== Histone acetyltransferase GCN5 (HAG1), Arabidopsis thaliana ==

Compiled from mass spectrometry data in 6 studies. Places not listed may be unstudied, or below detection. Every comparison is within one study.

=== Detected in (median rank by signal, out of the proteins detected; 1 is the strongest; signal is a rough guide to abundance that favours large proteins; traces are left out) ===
• seedling: no. 3700 of 6800 (1 study)
• whole plant: no. 6400 of 10000 (1 study)

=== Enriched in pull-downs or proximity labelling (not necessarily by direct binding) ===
• streptavidin pull-downs from biotin-treated 7-day-old Arabidopsis thaliana seedlings | GBPL3-TurboID-3HA pull-down vs wild-type control pull-down | quantified only in GBPL3 bait (n=2)
• biotin-labelled streptavidin pull-downs from transgenic Arabidopsis thaliana seedlings expressing nuclear TurboID-YFP | histone H2B-TurboID pull-down vs nuclear TurboID-YFP control | 2.8× (n=3)
• GFP-trap pull-downs from nuclei of Arabidopsis thaliana shoot tissue | CHR4 pull-down vs YFP alone | 5.6× (n=3)

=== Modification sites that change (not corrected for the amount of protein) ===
• S76 phosphorylation (Q9AR19): Arabidopsis thaliana suspension cell cultures | phosphite vs phosphate-starved | 5× lower (n=3)
• S76 phosphorylation (Q9AR19): Arabidopsis thaliana suspension cell cultures | phosphate vs phosphite | 6.7× higher (n=3)
• S84 phosphorylation (Q9AR19): Arabidopsis thaliana suspension cell cultures | phosphate vs phosphite | 2.6× higher (n=3)
• T75 phosphorylation (Q9AR19): Arabidopsis thaliana suspension cell cultures | phosphite vs phosphate-starved | 3.7× lower (n=3)
• T75 phosphorylation (Q9AR19): Arabidopsis thaliana suspension cell cultures | phosphate vs phosphite | 2.8× higher (n=3)